Title: Danio rerio crlf3 (Cytokine receptor-like factor 3)

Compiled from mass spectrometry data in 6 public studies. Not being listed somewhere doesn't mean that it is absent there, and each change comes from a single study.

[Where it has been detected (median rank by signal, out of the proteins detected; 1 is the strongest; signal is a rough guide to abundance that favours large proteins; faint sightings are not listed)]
- atrium: rank 2600 of 5300 (1 study)
- PAC2 cells: rank 2800 of 6400 (1 study)
- embryo: rank 2800 of 5700 (2 studies, 1600 to 4000)
- ventricle: rank 2800 of 5000 (1 study)
- sperm: rank 3100 of 4700 (1 study)
- larval trunk: rank 4000 of 6800 (1 study)